# cfxP (Phosphoribulokinase, chromosomal) in Cupriavidus necator [P19923]

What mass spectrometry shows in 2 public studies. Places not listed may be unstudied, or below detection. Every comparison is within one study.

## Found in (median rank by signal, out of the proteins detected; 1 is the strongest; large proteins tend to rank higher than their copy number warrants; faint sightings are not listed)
• cultured cells	no. 110 of 3100 (2 studies, 7 to 220)

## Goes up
• dilution rate 0.25 per h vs 0.05 per h, both formate-limited — Cupriavidus necator H16 cells from substrate-limited chemostats — 2.4x (n=4)

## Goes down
• 5% CO2 vs 0.05% CO2 — Cupriavidus necator H16 strain 2071 autotrophic cultures — 7.2x (n=3)